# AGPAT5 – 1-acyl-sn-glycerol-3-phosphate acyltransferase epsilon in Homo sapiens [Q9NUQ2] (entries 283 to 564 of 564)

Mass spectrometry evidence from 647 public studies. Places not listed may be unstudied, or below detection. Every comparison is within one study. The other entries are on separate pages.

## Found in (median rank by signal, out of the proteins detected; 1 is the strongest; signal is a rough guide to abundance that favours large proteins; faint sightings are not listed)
- JHOC-5 cells — no. 3500 of 6900 (2 studies, 3500 to 3600)
- bone marrow plasma cells — no. 3300 of 5900 (1 study)
- U-87 MG cells — no. 3800 of 7900 (2 studies, 3600 to 4000)
- Jurkat cells — no. 3700 of 7500 (8 studies, middle half 3400 to 4500)
- pancreatic islets — no. 3500 of 6900 (1 study)
- AGS cells — no. 3400 of 6500 (2 studies, 2900 to 4000)
- SK-OV-3 cells — no. 3000 of 4800 (1 study)
- SW1990 cells — no. 3600 of 7000 (1 study)
- neurons — no. 3200 of 5800 (1 study)
- organotypic epidermis — no. 3500 of 6700 (1 study)
- iPSC-derived dopaminergic neurons — no. 4000 of 8800 (1 study)
- COR-L24 cells — no. 4000 of 8500 (1 study)
- umbilical vein endothelial cells — no. 3200 of 5600 (2 studies)
- SU.86.86 cells — no. 3800 of 7900 (1 study)
- urothelial cells — no. 3700 of 7500 (1 study)
- MDA-MB-231 cells — no. 3500 of 6400 (14 studies, middle half 3000 to 4200)
- THP-1 macrophages — no. 3200 of 5500 (5 studies, 1900 to 4300)
- SKM-1 cells — no. 3400 of 6000 (1 study)
- DKFZ-BT66 cells — no. 3300 of 5700 (1 study)
- medulloblastoma tumor — no. 4000 of 8300 (1 study)
- MOLT-4 cells — no. 3300 of 5600 (2 studies, 3100 to 3500)
- NB4 cells — no. 3400 of 6000 (1 study)
- urothelial cells (Homo sapiens with BK polyomavirus) — no. 3800 of 7500 (1 study)
- jejunal enterocytes — no. 3400 of 6200 (1 study)
- colon cancer cells — no. 3400 of 6100 (1 study)
- double-positive cells — no. 3300 of 5800 (1 study)
- fibroblasts (Homo sapiens with Human betaherpesvirus 5) — no. 3600 of 6900 (1 study)
- DKFZ-BT40 cells — no. 3300 of 5600 (1 study)
- NCI-H292 cells — no. 3400 of 6000 (1 study)
- liver spheroids — no. 3400 of 5900 (1 study)
- ovarian tumor — no. 4000 of 8100 (2 studies, 3800 to 4200)
- SK-N-BE(2)-C cells — no. 3000 of 4700 (1 study)
- LM2 cells — no. 3800 of 7400 (1 study)
- GAMG cells — no. 3700 of 7000 (2 studies, 3400 to 4100)
- WM239A cells — no. 3800 of 7200 (1 study)
- SH-SY5Y cells — no. 3900 of 7500 (9 studies, middle half 3200 to 4200)
- exocrine pancreas parenchyma — no. 3500 of 5900 (1 study)
- GSC456 glioblastoma stem cells — no. 3800 of 7000 (1 study)
- bone marrow mesenchymal stem cells — no. 3300 of 5500 (2 studies, 2400 to 4200)
- PANC-1 cells — no. 3700 of 6600 (3 studies, 3500 to 3700)
- dermal microvascular endothelial cells — no. 3700 of 6700 (2 studies, 3200 to 4200)
- LPS141 cells — no. 4100 of 8200 (1 study)
- MelJuSo cells — no. 3700 of 6700 (1 study)
- EBC-1 cells — no. 3800 of 7100 (1 study)
- LNCaP AI cells — no. 3700 of 6700 (1 study)
- cerebral organoids — no. 3900 of 7500 (3 studies, 3100 to 4200)
- ES-2 cells — no. 3200 of 4800 (1 study)
- cancer cell lines — no. 3800 of 6900 (2 studies, 3400 to 4200)
- D283 Med cells — no. 4500 of 9600 (1 study)
- 293T cells — no. 4000 of 7600 (1 study)
- UM-UC-3 cells — no. 3300 of 5200 (1 study)
- Mono-Mac-6 cells — no. 3500 of 6000 (1 study)
- brain organoids (Homo sapiens with Oropouche virus) — no. 3300 of 5200 (1 study)
- OCI-AML5 cells — no. 3500 of 5900 (1 study)
- 293T cells (Homo sapiens with Severe acute respiratory syndrome coronavirus 2) — no. 4000 of 7600 (1 study)
- lung — no. 4500 of 9800 (2 studies, 4400 to 4700)
- fibroblasts — no. 3800 of 6800 (3 studies, 3100 to 4500)
- HCCLM3 cells — no. 3500 of 5800 (1 study)
- NCI-H1568 cells — no. 3900 of 7200 (1 study)
- renal proximal tubular epithelial cells (Homo sapiens with BK polyomavirus) — no. 3700 of 6400 (1 study)
- Ewing sarcoma cells — no. 4000 of 7300 (1 study)
- Huh7 cells (Homo sapiens with SARS coronavirus) — no. 3700 of 6500 (1 study)
- A375 cells — no. 3700 of 6200 (9 studies, middle half 3500 to 4200)
- HFFF-TERT fibroblasts (Homo sapiens with human cytomegalovirus) — no. 3500 of 5800 (1 study)
- lung adenocarcinoma cells — no. 4000 of 7100 (2 studies, 2600 to 5300)
- HPAC cells — no. 3700 of 6100 (1 study)
- peripheral blood mononuclear cells — no. 3600 of 5900 (3 studies, 600 to 4300)
- kidney tubular epithelial cells — no. 4600 of 9200 (1 study)
- HEK293 cells — no. 4100 of 7500 (19 studies, middle half 3700 to 4700)
- cortical organoids — no. 3300 of 4900 (3 studies, 1900 to 3600)
- esophagus — no. 3700 of 5800 (3 studies, 2100 to 3900)
- renal proximal tubular epithelial cells — no. 3800 of 6400 (1 study)
- KYSE-270 cells — no. 4400 of 8300 (1 study)
- A-498 cells — no. 4100 of 7400 (1 study)
- T-REx-293 cells — no. 4600 of 8900 (1 study)
- jejunal enteroids — no. 4000 of 6700 (1 study)
- interventricular septum — no. 3600 of 5400 (1 study)
- valve interstitial cells — no. 4200 of 7600 (1 study)
- iPSC-derived neural cells — no. 4400 of 8300 (1 study)
- pancreatic duct-like organoids — no. 3500 of 5200 (2 studies, 2900 to 4100)
- NCI-H1975 cells — no. 4400 of 7900 (1 study)
- head and neck squamous cell carcinoma tumor — no. 4700 of 9200 (1 study)
- mesenchymal stem cells — no. 4100 of 6800 (1 study)
- VCaP cells — no. 4200 of 7100 (1 study)
- cervical squamous cell carcinoma cells — no. 4000 of 6300 (1 study)
- foreskin fibroblasts — no. 4200 of 7200 (1 study)
- SW480 cells — no. 4400 of 7900 (5 studies, 2700 to 5600)
- H441 cells — no. 4400 of 7700 (2 studies, 4300 to 4500)
- osteosarcoma cells — no. 4200 of 7100 (1 study)
- 1BR3-hTERT cells — no. 4300 of 7400 (1 study)
- HEK293T cells — no. 4300 of 7400 (9 studies, middle half 4200 to 4800)
- HAP1 cells — no. 4200 of 7100 (7 studies, 2500 to 6500)
- NCI-H2030 cells — no. 4500 of 7900 (1 study)
- jejunal mucosa — no. 4100 of 6400 (1 study)
- OCI-Ly1 cells — no. 4500 of 7900 (1 study)
- naive T cells — no. 3700 of 5400 (1 study)
- THP-1 macrophages (Homo sapiens with Vaccinia virus) — no. 4300 of 7200 (1 study)
- OECM-1 cells — no. 4200 of 6700 (1 study)
- SNU-423 cells — no. 4200 of 6600 (1 study)
- fibroblasts (Homo sapiens with human cytomegalovirus) — no. 4200 of 6600 (1 study)
- A375R cells — no. 3900 of 5600 (1 study)
- SKOV3-IP1 cells — no. 4100 of 6300 (1 study)
- cultured breast cell line — no. 4400 of 6900 (1 study)
- thoracic aorta — no. 4300 of 6800 (1 study)
- iPSC-derived neuronal cells — no. 4600 of 7600 (1 study)
- OVCAR-8 cells — no. 4100 of 6000 (1 study)
- 1321N1 cells — no. 5500 of 11000 (1 study)
- IMR-90 cells — no. 4600 of 7500 (1 study)
- pancreatic tumor — no. 4800 of 8200 (2 studies, 4500 to 5100)
- KG-1a cells — no. 4100 of 6000 (1 study)
- giant cell tumor of bone cells — no. 4500 of 7000 (1 study)
- Hep3B2.1-7 cells — no. 4400 of 6600 (1 study)
- MD55A3 cells — no. 4800 of 7700 (1 study)
- TT cells — no. 5000 of 8100 (1 study)
- pericytes — no. 4500 of 6500 (1 study)
- osteoblasts — no. 4700 of 7100 (1 study)
- A549-hACE2 cells (Homo sapiens with Severe acute respiratory syndrome coronavirus 2) — no. 4600 of 6700 (1 study)
- TIG-3 cells — no. 4600 of 6700 (1 study)
- melanoma — no. 4800 of 7300 (1 study)
- A549-hACE2 cells — no. 4600 of 6700 (1 study)
- SEM cells — no. 5100 of 8100 (1 study)
- T47D cells — no. 4700 of 6900 (1 study)
- iPSC-derived retinal pigment epithelium — no. 5000 of 7600 (1 study)
- U2OS cells — no. 5400 of 8700 (3 studies, 5300 to 5500)
- metastatic pancreatic ductal adenocarcinoma tumor — no. 4900 of 7000 (1 study)
- hESC-derived organoids — no. 4900 of 7200 (1 study)
- cholangiocytes — no. 5100 of 7500 (1 study)
- BT-20 cells — no. 5400 of 8100 (1 study)
- trophectoderm-like cells — no. 5800 of 8600 (1 study)

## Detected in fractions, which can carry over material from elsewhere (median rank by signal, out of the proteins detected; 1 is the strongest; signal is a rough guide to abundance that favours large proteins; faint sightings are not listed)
- K562 cells, SMA-resistant membranes — no. 150 of 710 (1 study)
- K562 cells, mitochondria — no. 390 of 3100 (1 study)
- HCT116 cells, mitochondria — no. 300 of 1900 (2 studies, 290 to 310)
- Kelly cells, plasma membrane — no. 600 of 3400 (1 study)
- myeloma plasma cells, cell surface — no. 490 of 2000 (1 study)
- Jurkat cells, SMA-resistant membranes — no. 420 of 1500 (1 study)
- cerebral cortex, sarkosyl-insoluble fraction — no. 520 of 1800 (1 study)
- AMO-1 cells, cell surface — no. 720 of 3400 (1 study)
- EBV B lymphoblastoid cells, cell surface — no. 690 of 2700 (1 study)
- MM.1S cells, cell surface — no. 740 of 2900 (1 study)
- SH-SY5Y cells, mitochondria — no. 760 of 3000 (1 study)
- KG-1a cells, SMA-resistant membranes — no. 720 of 2700 (1 study)
- umbilical vein endothelial cells, mitochondria (Homo sapiens with Acinetobacter baumannii) — no. 730 of 2600 (1 study)
- induced pluripotent stem cells, mitochondria-enriched membranes — no. 950 of 3300 (1 study)
- rhabdomyosarcoma cells, membranes — no. 960 of 3300 (1 study)
- RPMI 8226 cells, cell surface — no. 1000 of 3400 (1 study)
- glioblastoma cells, mitochondria-associated membranes — no. 1500 of 7500 (1 study)
- HEK293 cells, mitochondria — no. 1400 of 5700 (2 studies, 1200 to 1600)

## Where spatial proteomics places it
- mitochondrion — NCI-H1568 cells, NCI-H1975 cells, NCI-H2009 cells, NCI-H727 cells, Flp-In 293 cells, MRC-5 cells, liver, HEK293 cells, SGBS adipocytes, THP-1 cells, iNeurons, A549 cells
- mitochondrial membrane — HCC827 cells, MCF7 cells, NCI-H322 cells, U251 cells

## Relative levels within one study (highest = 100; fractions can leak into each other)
- BT-549 cells 100, SK-BR-3 cells 74, HCC1187 cells 69, HCC1937 cells 63, down to HCC70 cells 42
- HCC38 cells 100, SUM149PT cells 67, CAL-51 cells 63, T47D cells 59, down to HCC1419 cells 42
- HCC2157 cells 100, BT-549 cells 97, SUM185PE cells 66, MDA-MB-468 cells 63, down to MDA-MB-453 cells 40
- hepatocytes 100, Kupffer cells 73, liver sinusoidal endothelial cells 64, hepatic stellate cells 6
- induced pluripotent stem cells 100, embryoid bodies 61, foreskin fibroblasts 41
- EBV B lymphoblastoid cells cell surface 100, RS4;11 cells cell surface 38, TOM-1 cells cell surface 32, BEL-1 cells cell surface 27, down to KOPN-8 cells cell surface 7
- ME-1 cells 100, HL-60 cells 73, MOLM-13 cells 65, OCI-AML3 cells 57, down to KG-1 cells 11
- SK-MEL-3 cells 100, SK-MEL-1 cells 71, SH-4 cells 59, A375 cells 50, down to G-361 cells 22
- ALL-PO cells 100, COG-LL-355h cells 87, COG-LL-356h cells 87, CCRF-SB cells 85, down to Jurkat cells 34
- SU.86.86 cells 100, COR-L24 cells 98, KYSE-270 cells 68, TT cells 45
- HCT116 cells 100, RPE1 cells 28, U2OS cells 23, HEK293T cells 18
- HepG2 cells 100, HuH-1 cells 82, HLE cells 53, HLF cells 50, down to SNU-182 cells 6
- K562 cells 100, SK-MEL-2 cells 94, SK-MEL-147 cells 69, A431 cells 61, down to MCF7 cells 27
- AsPC-1 cells 100, Panc 10.05 cells 96, MIA PaCa-2 cells 95, SW1990 cells 50, down to PANC-1 cells 40
- LNCaP cells 100, HepG2 cells 80, A549 cells 65, RKO cells 43, down to HEK293 cells 9
- MOLM-16 cells 100, K562 cells 52, NOMO-1 cells 38
- fractions of HEK293T cells: REEP5-positive ER membrane vesicles 100, microsomes 26, whole 22
- fractions of MDA-MB-231 cells: motile vesicles 100, blebbisomes 93, large extracellular vesicles 47, small extracellular vesicles 5

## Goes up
- human bone marrow-derived mesenchymal stromal cells expanded in culture | adipogenic differentiation (14 days) vs undifferentiated | 3.9-fold (n=5)
- cultured human cells (FamC set) | Torin plus ATR inhibitor vs Torin alone | 1.4-fold (n=4)
- cultured human cells (FamB set) | Torin plus ATR inhibitor vs Torin alone | 1.6-fold (n=4)
- human neocortex-derived neuroepithelial stem cell cultures | 30 days of differentiation vs undifferentiated stem cells | 1.9-fold (n=3)
- human neocortex-derived neuroepithelial stem cell cultures | 60 days of differentiation vs undifferentiated stem cells | 2.6-fold (n=3)
- human neocortex-derived neuroepithelial stem cell cultures | 90 days of differentiation vs undifferentiated stem cells | 3.2-fold (n=3)
- human neocortex-derived neuroepithelial stem cell cultures | 120 days of differentiation vs undifferentiated stem cells | 1.7-fold (n=2)
- laser-microdissected epithelial cells from human fallopian tube lesions and high-grade serous carcinoma | STIL vs FOXJ1-negative epithelium | 1.5-fold (n=8)
- patient-derived GNS166 glioma stem cells cultured as adherent neural stem cell cultures | 5 µM FRB44 vs untreated | 1.6-fold (n=4)
- human GSC456 glioblastoma stem cells | YRDC knockdown vs control knockdown, both in high threonine medium | 1.3-fold (n=4)
- human HCT116 colorectal carcinoma cells | auranofin vs untreated control | 2.5-fold (n=3)
- human HEK293 cells grown on galactose medium | HA-tagged Orf9b expression vs mock, in wild-type cells | quantified only in WT Orf9b (n=4)
- human HEK293 wild-type cells | hypoxia (1% O2, 1 week) vs normoxia (21% O2) | 1.9-fold (n=3)
- 3D spheroids of primary human hepatocytes | serum-free substitute vs fetal bovine serum at seeding, 3 weeks culture | 1.6-fold (n=4)
- human HFF-1 foreskin fibroblasts | HCMV infection (72 h) vs mock, in ZAP knockout cells | 2.7-fold (n=4)
- human Huh7 hepatoma cells | MERS-CoV infection (24 h) vs mock | 1.6-fold (n=3)
- day-12 induced neurons derived from human H9 embryonic stem cells | FAM134A/B/C triple knockout vs wild type | 1.5-fold (n=3)
- day-12 induced neurons derived from human H9 embryonic stem cells | FAM134A/B/C, TEX264 and CCPG1 quintuple knockout vs wild type | 1.9-fold (n=3)
- day-12 induced neurons derived from human H9 embryonic stem cells | CCPG1 loss added to FAM134A/B/C and TEX264 quadruple knockout (quintuple vs quadruple knockout) | 1.4-fold (n=3)
- day-12 induced neurons derived from human H9 embryonic stem cells | Torin vs untreated, in quintuple ER-phagy receptor knockout | 1.5-fold (n=3)
- human iPSC-derived cells carrying doxycycline-inducible NGN2, cultured feeder-free | day 14 of neuronal induction vs undifferentiated iPSCs | 1.6-fold (n=3)
- human induced pluripotent stem cells 201B7 vs human dermal fibroblasts HDF1388 in culture | iPSC 201B7 vs parental dermal fibroblasts | 3.4-fold (n=3)
- human Ff-I01 iPSCs differentiated into hepatocyte-like cells in 2D culture | day 13 of differentiation vs day 0 iPSCs | 1.5-fold (n=3)
- human Ff-I01 iPSCs differentiated into hepatocyte-like cells in 2D culture | day 17 of differentiation vs day 0 iPSCs | 1.9-fold (n=2)
- human K562 chronic myeloid leukemia cells and their imatinib-resistant derivative ImR | imatinib-resistant ImR vs parental K562, both drug-free | 1.4-fold (n=4)
- immortalized human KM155C25 skeletal muscle satellite cells | differentiation day 1 (24 h) vs proliferating myoblasts (day -1) | 1.7-fold (n=3)
- immortalized human KM155C25 skeletal muscle satellite cells | differentiation day 2 (48 h) vs proliferating myoblasts (day -1) | 2-fold (n=3)
- immortalized human KM155C25 skeletal muscle satellite cells | differentiation day 3 (72 h) vs proliferating myoblasts (day -1) | 2.4-fold (n=3)
- immortalized human KM155C25 skeletal muscle satellite cells | differentiation day 4 (96 h) vs proliferating myoblasts (day -1) | 2.4-fold (n=3)
- fresh-frozen tumour tissue from patients with liver or bile duct cancers | hepatocellular carcinoma vs intrahepatic cholangiocarcinoma on normal liver | 4.3-fold (n=6)
- human LNCaP cells | compound T (48 h) vs DMSO | 1.6-fold (n=3)
- human MO3.13 oligodendroglial cell line | PMA (96 h) vs untreated | 1.9-fold (n=3)
- human MO3.13 oligodendroglial cell line | PMA vs untreated | 1.6-fold (n=3)
- mitochondria isolated from COX4I1-knockout human MOLM-13 leukemia cells | wild-type COX4I1 cDNA vs empty vector | 1.3-fold (n=3)
- primary human myotubes differentiated in culture from skeletal muscle myoblasts in serum-free medium | day 10 vs day 1 of differentiation, without IGF1 | 1.9-fold (n=4)
- primary human myotubes differentiated in culture from skeletal muscle myoblasts in serum-free medium | day 10 vs day 1 of differentiation, with IGF1 | 1.9-fold (n=4)
- pancreatic cells differentiated in vitro from human embryonic stem cell line HUES8 | day 59 duct-like organoids vs day 13 pancreatic progenitors | 1.4-fold (n=3)
- human ReNcell neural stem cells differentiated into neurons | day 18 vs day 0 of neuronal induction, 2D culture | 1.5-fold (n=2)
- human ReNcell neural stem cells differentiated into neurons | day 18 vs day 0 of neuronal induction, 3D culture | 1.8-fold (n=2)
- primary human retinal endothelial cells | miR-143 mimic vs scrambled control miRNA | 1.8-fold (n=4)
- human induced pluripotent stem cell-derived retinal pigment epithelium monolayers | 12 h after enzymatic dissociation vs undissociated monolayer | 1.3-fold (n=3)
- human SH-SY5Y neuroblastoma cells | retinoic acid in 10% FBS for 6 days vs undifferentiated | 4.2-fold (n=3)
- human SH-SY5Y neuroblastoma cells | retinoic acid then retinoic acid plus TPA in 10% FBS for 6 days vs undifferentiated | 2.9-fold (n=3)
- human SH-SY5Y neuroblastoma cells | retinoic acid in 3% FBS for 6 days vs undifferentiated | 3.8-fold (n=3)
- human SH-SY5Y neuroblastoma cells | differentiation for 10 days vs undifferentiated, wild type | 1.8-fold (n=3)
- PMA-differentiated human THP-1 macrophages stimulated with LPS and IFNγ for 3 h | 2-bromopalmitate vs DMSO vehicle | 1.6-fold (n=3)
- human U-2 OS osteosarcoma cells | CPSF6 knockdown vs non-silencing control, both at 39 °C | quantified only in CPSF6 KD 39 °C (n=4)

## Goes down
- primary B cells isolated from human peripheral blood and cultured | EBV infection (2 days) vs uninfected | 1.4-fold (n=3)
- primary B cells isolated from human peripheral blood and cultured | EBV infection (4 days) vs uninfected | 2-fold (n=3)
- primary B cells isolated from human peripheral blood and cultured | EBV infection (7 days) vs uninfected | 2-fold (n=3)
- primary B cells isolated from human peripheral blood and cultured | EBV infection (14 days) vs uninfected | 1.8-fold (n=3)
- primary B cells isolated from human peripheral blood and cultured | EBV infection (28 days) vs uninfected | 1.7-fold (n=3)
- chromatin fraction of human BLaER1 cells | 24 h after induction vs uninduced, both DMSO vehicle | 2-fold (n=3)
- engineered cardiac microtissues from human embryonic stem cell-derived cardiomyocytes and fibroblasts | hESC-macrophage engraftment vs no macrophages, day 3 | 1.6-fold (n=7)
- primary chronic lymphocytic leukemia B cells from peripheral blood of patients, cultured ex vivo | 48 h after BCR stimulation vs before stimulation | 2-fold (n=6)
- primary chronic lymphocytic leukemia B cells from peripheral blood of patients, cultured ex vivo | 96 h after BCR stimulation vs before stimulation | 2.8-fold (n=6)
- colon tissue of patients with metastatic colorectal cancer | primary colorectal carcinoma vs normal adjacent mucosa | 3.5-fold (n=4)
- cultured human cells | STM METTL3 inhibitor vs DMSO | 1.3-fold (n=4)
- embryoid bodies differentiated from human hi12 iPSCs vs human hi12 induced pluripotent stem cells | embryoid bodies vs iPSCs | 1.6-fold (n=3)
- embryoid bodies differentiated from human HS980 embryonic stem cells vs human HS980 embryonic stem cells | embryoid body differentiation vs undifferentiated stem cells | 1.6-fold (n=3)
- induced hepatocytes differentiated from human iPSCs in culture vs human induced pluripotent stem cells | induced hepatocytes vs iPSCs, both control | 1.9-fold (n=5)
- H9 human embryonic stem cells differentiating into induced neurons by NGN2 induction | day 4 vs day 0 of neuronal differentiation | 1.4-fold (n=2)
- H9 human embryonic stem cells differentiating into induced neurons by NGN2 induction | day 6 vs day 0 of neuronal differentiation | 1.4-fold (n=2)
- H9 human embryonic stem cells differentiating into induced neurons by NGN2 induction | day 8 vs day 0 of neuronal differentiation | 1.4-fold (n=2)
- decellularized extracellular matrix deposited by iPSC-derived cardiac fibroblasts | pro-fibrotic conditions (no bFGF, higher seeding density) vs control (bFGF) | 2.1-fold (n=3)
- human iPSC-derived cardiomyocytes | day 60 vs day 5 of maturation, wild type | 4.2-fold (n=3)
- human KOLF2.1J iPSCs differentiated into neurons in culture | day 7 of neuronal differentiation vs undifferentiated iPSCs | 2.1-fold (n=5)
- human KOLF2.1J iPSCs differentiated into neurons in culture | day 10 of neuronal differentiation vs undifferentiated iPSCs | 3.8-fold (n=5)
- human KOLF2.1J iPSCs differentiated into neurons in culture | day 14 of neuronal differentiation vs undifferentiated iPSCs | 3.7-fold (n=5)
- human KOLF2.1J iPSCs differentiated into neurons in culture | day 21 of neuronal differentiation vs undifferentiated iPSCs | 3.3-fold (n=5)
- human KOLF2.1J iPSCs differentiated into neurons in culture | day 28 of neuronal differentiation vs undifferentiated iPSCs | 3-fold (n=5)
- human K029A melanoma cells | chronic BRAF-inhibitor resistant vs parental, both DMSO-treated | 1.4-fold (n=3)
- laser-microdissected cells from FFPE lymph node tissue of a patient with composite lymphoma | classical Hodgkin lymphoma cells vs germinal centre B cells | 2.5-fold (n=4, technical repeats)
- laser-microdissected cells from FFPE lymph node tissue of a patient with composite lymphoma | classical Hodgkin lymphoma cells vs small lymphocytic lymphoma cells | 2.9-fold (n=4, technical repeats)
- human MCF10A cells | TGF-β1 (10 days) vs untreated | 1.4-fold (n=2)
- mitochondria isolated from human MCF-7 cells | hypoxia (1% O2) vs normoxia | 3.7-fold
- human MDA-MB-231 breast cancer cells vs human MCF-10A breast epithelial cells | MDA-MB-231 triple-negative breast cancer cells vs non-tumorigenic MCF-10A cells | 7-fold (n=9)
- human PC3 prostate cancer cells vs human RWPE-1 benign prostate epithelial cells | PC3 prostate cancer cells vs benign RWPE-1 cells, both in MEM | 1.6-fold (n=3)
- human RD embryonal rhabdomyosarcoma cells | STAU1 knockdown vs control | 1.7-fold (n=3)
- human VCaP prostate cancer cells after 2 days in hormone-deprived medium | 1 nM R1881 for 28 h vs DMSO | 1.6-fold (n=3)

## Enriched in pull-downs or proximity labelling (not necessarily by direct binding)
- anti-FLAG pull-downs from human BT-16 atypical teratoid rhabdoid tumor cells | 3xFLAG-AMBRA1 pull-down vs 3xFLAG alone, both with pevonedistat | 3.7-fold (n=5)
- neutravidin pull-downs of clicked probe-labeled proteins from human epithelial cancer cells | x-alk-IAA probe with UV vs DMSO vehicle | quantified only in x-alk-IAA UV (n=4)
- neutravidin pull-downs of clicked probe-labeled proteins from human epithelial cancer cells | x-alk-TA probe with UV vs without UV | quantified only in x-alk-TA UV (n=4)
- anti-FLAG pull-downs from human HaCaT keratinocytes expressing FLAG-tagged dengue virus envelope protein | wild-type envelope pull-down vs control pull-down | 4.3-fold (n=3)
- APEX2 proximity-labelling streptavidin pull-downs from human HEK293 Flp-In T-REx cells | APEX2-ULK1 vs APEX2 alone, both with non-targeting siRNA | 3.5-fold (n=3)
- APEX2 proximity-labelling streptavidin pull-downs from human HEK293 Flp-In T-REx cells | APEX2-ULK1 vs APEX2 alone, both with FIP200 siRNA | 2.8-fold (n=3)
- anti-FLAG pull-downs of mitochondria from human HEK293 Flp-In T-REx cells | FLAG-TOM20 pull-down vs control pull-down | 14-fold (n=4)
- streptavidin pull-downs of APEX2-biotinylated proteins from human HEK293T cells | lysosomal APEX2 (LAMP1) vs cytosolic APEX2 (NES) | 3.1-fold (n=3)
- anti-FLAG pull-downs from mitochondria of human HEK293T cells | TOMM22-FLAG pull-down vs empty vector pull-down | quantified only in TOMM22-FLAG (n=4)
- anti-FLAG pull-downs from mitochondria of human HEK293T cells | TOMM22-FLAG pull-down vs empty vector pull-down, both after tBu-PhoX crosslinking | quantified only in TOMM22-FLAG crosslinked (n=5)
- WEL028 probe streptavidin pull-downs from human HL-60 cells differentiated towards macrophages with PMA (16 nM, 48 h) | WEL028 (1 µM, 48 h) probe pull-down vs DMSO vehicle, FES S700C knock-in | quantified only in S700C WEL028 (n=3)
- streptavidin pull-downs from human RAMOS cells labelled in cells with an alkyne probe | probe 12 pull-down vs DMSO | quantified only in acrylamide probe 12 (n=3)
- biotin-azide Neutravidin pull-downs of photo-crosslinked probe-labelled proteins from human SJSA-1 cells | OB-b3 probe (1 µM) vs null probe (20 µM) | quantified only in OB-b3 probe (n=4)
- biotin-azide Neutravidin pull-downs of photo-crosslinked probe-labelled proteins from human SJSA-1 cells | PP-2 probe (5 µM) vs null probe (20 µM) | quantified only in PP-2 probe (n=4)
- streptavidin-type (NeutrAvidin) enrichment of probe-labelled proteins from human SJSA-1 cells | OB-b3 probe vs parent compound OB-b alone | quantified only in probe (n=4)
- biotin-neutravidin enrichments of photo-crosslinked, clicked proteins from human SJSA-1 osteosarcoma cells | probe PP-2 vs parent compound without probe | quantified only in probe (n=4)
- APEX2 proximity-labelling streptavidin pull-downs from human U2OS Flp-In T-REx cells expressing mitochondria-anchored FRB-FIS1 | APEX2-ULK1 wild type vs APEX2 alone, both tethered to mitochondria | 3.9-fold (n=3)
- APEX2 proximity-labelling streptavidin pull-downs from human U2OS Flp-In T-REx cells expressing mitochondria-anchored FRB-FIS1 | APEX2-ULK1-K46I vs APEX2 alone, both tethered to mitochondria | 3.2-fold (n=3)
- anti-Cav-1 pull-downs from human XG-21 myeloma cells vs anti-IgG isotype control pull-downs from human XG-21 myeloma cells | Cav-1 pull-down vs IgG isotype control pull-down | 13-fold (n=5)

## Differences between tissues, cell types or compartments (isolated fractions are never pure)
- Homo sapiens A549 cells | late vs early endosomes, infected without amphotericin B | 1.6-fold lower (n=3)
- extracellular vesicles isolated by density gradient from postmortem brain tissue of individuals with Alzheimer's disease | density fraction 7 (mitochondria-enriched EVs) vs fraction 4 (endo-lysosomal-enriched EVs) | 3.3-fold higher (n=8)
- extracellular vesicles isolated by density gradient from postmortem brain tissue of individuals with Alzheimer's disease | density fraction 8 vs fraction 1 | 4.3-fold higher (n=5)
- Homo sapiens CD4+ T cells | membrane/organelle fraction vs cytosol, resting cells | 6.3-fold higher (n=3)
- Homo sapiens | fibroblasts vs iPSCs | 2.4-fold lower (n=3)
- Homo sapiens | foreskin fibroblasts vs H9 embryonic stem cells | 1.6-fold lower (n=3)
- Homo sapiens | foreskin fibroblasts vs HS980 embryonic stem cells | 1.7-fold lower (n=3)
- Homo sapiens foreskin fibroblasts | nuclear vs cytoplasmic fraction, mock-infected | 3.6-fold higher (n=3)
- Homo sapiens | hepatic stellate cells vs hepatocytes | 16-fold lower (n=3)
- Homo sapiens | HepG2 cells vs PH5CH hepatocytes | 4-fold higher (n=3)
- Homo sapiens | HLE cells vs PH5CH hepatocytes | 2.2-fold higher (n=3)
- Homo sapiens | HT-29 cells vs iPSCs | 1.6-fold lower (n=3)
- extracellular vesicles from human MDA-MB-231 breast cancer cells | MoVes vs small EVs | 23-fold higher (n=3)
- Homo sapiens | islets vs exocrine tissue, non-pregnant | 1.6-fold higher (n=6)
- Homo sapiens cell surface | RS4;11 B-ALL cells vs EBV B lymphoblastoid cells | 2.4-fold lower (n=3)